## Mus musculus Bap1, Ubiquitin carboxyl-terminal hydrolase BAP1

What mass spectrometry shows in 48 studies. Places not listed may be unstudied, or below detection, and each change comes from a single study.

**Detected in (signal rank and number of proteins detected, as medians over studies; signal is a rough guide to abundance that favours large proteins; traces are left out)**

lung tumor — rank 1800 of 5500 (1 study)
mammary tumor cells — rank 1500 of 2700 (1 study)
MIN6 cells — rank 2900 of 8300 (1 study)
ML-1 cells — rank 3000 of 7000 (1 study)
activated CD4+ T cells — rank 2600 of 4400 (1 study)
brain — rank 4200 of 11000 (1 study)
kidney — rank 4200 of 11000 (1 study)
MH22a cells — rank 3400 of 6300 (1 study)
liver — rank 4400 of 9600 (2 studies, 4200 to 4600)
E0771 cells — rank 3700 of 6000 (1 study)
retina — rank 4100 of 7300 (1 study)
pluripotent stem cells — rank 4100 of 7000 (1 study)
embryonic stem cells — rank 3900 of 6400 (7 studies, 3200 to 5200)
Th2 cells — rank 4200 of 7200 (1 study)
Th17 cells — rank 3800 of 6000 (1 study)
hepatoma cells — rank 4800 of 8600 (1 study)
CD4+ T cells — rank 4400 of 7100 (1 study)
IMG microglial cells — rank 4800 of 8100 (1 study)
microglia — rank 4300 of 6300 (1 study)
posterior presomitic mesoderm — rank 4700 of 7400 (1 study)
CD8+ T cells — rank 4800 of 7700 (3 studies, 4700 to 5000)
B cells — rank 4800 of 7500 (1 study)
somites — rank 4900 of 7500 (1 study)
anterior presomitic mesoderm — rank 4900 of 7500 (1 study)
colon epithelial cells — rank 4800 of 7300 (2 studies, 4600 to 5100)
NIH-3T3 cells — rank 4700 of 6800 (1 study)
T cells — rank 4900 of 7400 (1 study)
embryonic fibroblasts — rank 5000 of 7700 (3 studies, 4500 to 5400)
B16-F10 cells — rank 5100 of 7400 (1 study)
blood progenitor cells — rank 5600 of 8300 (1 study)

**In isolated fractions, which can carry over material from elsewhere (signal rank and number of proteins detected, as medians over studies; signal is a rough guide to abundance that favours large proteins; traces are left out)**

embryonic stem cells, chromatin — rank 1900 of 7900 (1 study)

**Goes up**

anti-CD40 + IL-4 (40 h) vs naive — B cells purified from lymph nodes of adult C57BL/6 mice — 2.2-fold (n=3)
anti-IgM + IL-4 (40 h) vs naive — B cells purified from lymph nodes of adult C57BL/6 mice — 2.1-fold (n=3)
CD3/CD28 stimulation for 48 h vs not stimulated, Foxk1 knockout — CD8+ T cells from wild-type mice — 1.5-fold (n=4)
round spermatids vs late diplotene spermatocytes — sorted male germ cells from mouse testis — 2.4-fold (n=3)
zygotene vs leptotene spermatocytes — sorted male germ cells from mouse testis — 1.6-fold (n=3)

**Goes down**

Myc knockout vs control — splenic follicular B cells from mice, sorted and activated in culture with anti-IgM and IL-4 for 24 h — 1.6-fold (n=3)
Compound 27 Elovl1 inhibitor (5 days) vs vehicle — cytoplasmic fraction of bone marrow cells from INR leukemic mice co-cultured with bone marrow endothelial cells — 1.7-fold (n=3)
Compound 27 Elovl1 inhibitor (7 days) vs vehicle — membrane fraction of bone marrow cells from INR leukemic mice co-cultured with bone marrow endothelial cells — 1.9-fold (n=3)
IgE and IL-4 vs untreated — cultured primary mouse mast cells — 2.2-fold (n=4)
IgE, IL-4 and IL-33 vs untreated — cultured primary mouse mast cells — 2-fold (n=4)
4F mini-oocytes (day 21) vs in vivo fully grown oocytes — oocyte-like cells (mini-oocytes) induced in culture from mouse embryonic stem cells vs fully grown oocytes collected from ovaries of mice — 3.2-fold (n=3)
8F mini-oocytes (day 21) vs in vivo fully grown oocytes — oocyte-like cells (mini-oocytes) induced in culture from mouse embryonic stem cells vs fully grown oocytes collected from ovaries of mice — 2.9-fold (n=3)
early diplotene vs late pachytene spermatocytes — sorted male germ cells from mouse testis — 1.5-fold (n=3)

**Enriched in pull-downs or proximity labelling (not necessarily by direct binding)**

biotin-labelled p300 proximity pull-down vs no-biotin control — streptavidin pull-downs from mouse embryonic stem cells expressing a p300 proximity-labelling fusion — quantified only in Plus biotin (n=6)
biotin-labelled p300 proximity pull-down vs no-biotin control — streptavidin pull-downs from mouse gastruloids expressing a p300 proximity-labelling fusion — 11-fold (n=3)
BIN1 isoform 1-TurboID vs cytosolic TurboID proximity labeling — streptavidin pull-downs of TurboID-biotinylated proteins from mouse N2a neuroblastoma cells stably expressing TurboID, labelled with 50 µM biotin for 30 min — 2.7-fold (n=3)

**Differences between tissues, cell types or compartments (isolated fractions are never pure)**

liver vs brain — Mus musculus — 1.3-fold lower (n=2)

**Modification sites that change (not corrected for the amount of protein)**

S292 phosphorylation (Q99PU7): JAK2 V617F vs wild-type JAK2, both untreated — mouse Ba/F3 pro-B cells expressing JAK2 — 1.9-fold lower (n=4)
S292 phosphorylation (Q99PU7): Ybx1 shRNA knockdown vs non-targeting shRNA — mouse Ba/F3 pro-B cells expressing JAK2 V617F — 1.5-fold lower (n=4)
S292 phosphorylation (Q99PU7): quizartinib (24 h) vs untreated — mouse Ba/F3 cells expressing FLT3-ITD with the insertion in the juxtamembrane domain — 1.5-fold higher (n=4)
S327 phosphorylation (Q99PU7): JAK2 V617F vs wild-type JAK2, both untreated — mouse Ba/F3 pro-B cells expressing JAK2 — 2.9-fold higher (n=4)
S512 phosphorylation (Q99PU7): quizartinib (24 h) vs untreated — mouse Ba/F3 cells expressing FLT3-ITD with the insertion in the juxtamembrane domain — 2.5-fold higher (n=4)
S512 phosphorylation (Q99PU7): HBSS starvation (1 h) vs fed DMEM, in ULK1-re-expressing cells — ULK1/ULK2 double knockout mouse embryonic fibroblasts — 3.8-fold higher (n=5)
S519 phosphorylation (Q99PU7): JAK2 V617F vs wild-type JAK2, both untreated — mouse Ba/F3 pro-B cells expressing JAK2 — 2.6-fold lower (n=4)
T516 phosphorylation (Q99PU7): JAK2 V617F vs wild-type JAK2, both untreated — mouse Ba/F3 pro-B cells expressing JAK2 — 2.7-fold lower (n=4)